## Brassica oleracea A0A0D3AQY6 (Uncharacterized protein)

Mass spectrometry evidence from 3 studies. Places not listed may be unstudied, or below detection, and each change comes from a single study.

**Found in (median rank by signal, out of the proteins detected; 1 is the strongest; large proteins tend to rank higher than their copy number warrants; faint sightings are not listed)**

fermented cabbage (microbial community with Brassica oleracea) | #280 of 1000 (1 study)
leaf | #2700 of 5200 (1 study)

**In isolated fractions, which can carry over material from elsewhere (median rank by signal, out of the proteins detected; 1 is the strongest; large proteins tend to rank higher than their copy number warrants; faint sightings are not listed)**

apoplast, extracellular vesicles | #200 of 890 (1 study)